Macaca fascicularis SEC24B, SEC24 homolog B, COPII coat complex component

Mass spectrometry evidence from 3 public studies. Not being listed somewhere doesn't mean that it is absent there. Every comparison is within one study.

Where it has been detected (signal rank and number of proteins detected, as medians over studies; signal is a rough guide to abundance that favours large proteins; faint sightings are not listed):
• liver — rank 2700 of 4300 (1 study)
• spinal cord — rank 3400 of 5200 (1 study)

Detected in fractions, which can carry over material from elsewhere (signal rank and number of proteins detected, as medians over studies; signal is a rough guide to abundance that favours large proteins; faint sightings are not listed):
• cerebral cortex, synaptosomes — rank 2200 of 7900 (1 study)